Title: SYNGAP1, Synaptic Ras GTPase activating protein 1, Macaca fascicularis

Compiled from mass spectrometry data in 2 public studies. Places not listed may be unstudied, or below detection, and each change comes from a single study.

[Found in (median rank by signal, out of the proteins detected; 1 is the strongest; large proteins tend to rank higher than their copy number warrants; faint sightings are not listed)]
- cerebral cortex | no. 260 of 5300 (1 study)
- spinal cord | no. 2100 of 5200 (1 study)

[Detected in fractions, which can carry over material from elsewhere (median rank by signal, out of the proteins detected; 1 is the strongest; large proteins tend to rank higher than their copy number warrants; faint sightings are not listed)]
- cerebral cortex, synaptosomes | no. 850 of 7900 (1 study)